== Protein changes in human chronic lymphocytic leukemia cells 7 hours after B-cell receptor stimulation ==

Primary leukemic B cells were stimulated in culture by cross-linking surface IgM with anti-IgM F(ab')2 fragments, in the presence of CD40 ligand, IL-4 and IL-21. Cells taken 7 hours later are compared with the same patients' cells before stimulation; the comparison therefore includes time in culture as well as stimulation.

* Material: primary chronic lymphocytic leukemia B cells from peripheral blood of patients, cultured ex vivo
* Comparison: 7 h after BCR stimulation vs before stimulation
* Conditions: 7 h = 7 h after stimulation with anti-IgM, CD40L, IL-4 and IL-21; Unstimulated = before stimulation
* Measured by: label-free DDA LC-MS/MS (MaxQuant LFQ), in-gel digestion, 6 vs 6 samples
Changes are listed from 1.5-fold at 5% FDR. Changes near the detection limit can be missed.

Of 2979 proteins tested, 20 were higher and 10 lower in “7 h” than in “Unstimulated”.

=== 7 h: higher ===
* TRAF1 TNF receptor-associated factor 1 [15×, 4/4 agree]
* SQSTM1 Sequestosome-1 [8.4×, 3/3 agree]
* SAMSN1 SAM domain-containing protein SAMSN-1 [8.2×, 2/2 agree]
* TESC Calcineurin B homologous protein 3 [6.5×, 3/3 agree]
* RFTN1 Raftlin [5×, 6/6 agree]
* LY75 Lymphocyte antigen 75 [3.1×, 6/6 agree]
* DDX21 Nucleolar RNA helicase 2 [3×, 6/6 agree]
* SLC3A2 Amino acid transporter heavy chain SLC3A2 [2.7×, 6/6 agree]
* IRF4 Interferon regulatory factor 4 [2.3×, 6/6 agree]
* NCF2 Neutrophil cytosol factor 2 [2×, 6/6 agree]
* REL Proto-oncogene c-Rel [1.9×, 6/6 agree]
* RAB30 Ras-related protein Rab-30 [1.9×, 6/6 agree]
* HLA-B HLA class I histocompatibility antigen, B alpha chain [1.8×, 6/6 agree]
* HLA-DQB1 HLA class II histocompatibility antigen, DQ beta 1 chain [1.8×, 6/6 agree]
* HLA-A HLA class I histocompatibility antigen, A alpha chain [1.8×, 6/6 agree]
* B2M Beta-2-microglobulin [1.6×, 6/6 agree]
* FNBP1 Formin-binding protein 1 [1.6×, 6/6 agree]
* NAMPT Nicotinamide phosphoribosyltransferase [1.6×, 6/6 agree]

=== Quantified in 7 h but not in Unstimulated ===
* TPT1 Translationally-controlled tumor protein [5/6 replicates]
* CD69 Early activation antigen CD69 [5/6 replicates]

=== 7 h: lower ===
* VPS13C Intermembrane lipid transfer protein VPS13C [6.3×, 3/3 agree]
* YLPM1 YLP motif-containing protein 1 [5.8×, 4/4 agree]
* TUBGCP3 Gamma-tubulin complex component 3 [3.5×, 4/4 agree]
* USP9X Ubiquitin carboxyl-terminal hydrolase 9X [3.3×, 3/3 agree]
* POLR2A DNA-directed RNA polymerase II subunit RPB1 [2.5×, 6/6 agree]
* RCSD1 CapZ-interacting protein [1.9×, 6/6 agree]
* RIPOR2 Rho family-interacting cell polarization regulator 2 [1.8×, 6/6 agree]
* UQCRH Cytochrome b-c1 complex subunit 6, mitochondrial [1.7×, 6/6 agree]
* IGHM Immunoglobulin heavy constant mu [1.6×, 6/6 agree]

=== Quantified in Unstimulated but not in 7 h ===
* CHD4 Chromodomain-helicase-DNA-binding protein 4 [5/6 replicates]

TRAF1, c-Rel and IRF4 rise and the early activation antigen CD69 appears, consistent with NF-kB activation downstream of the B-cell receptor and CD40. Very large cytoskeletal proteins such as non-erythrocytic spectrin alpha and filamin A fall steeply, which could reflect proteolytic cleavage rather than reduced synthesis.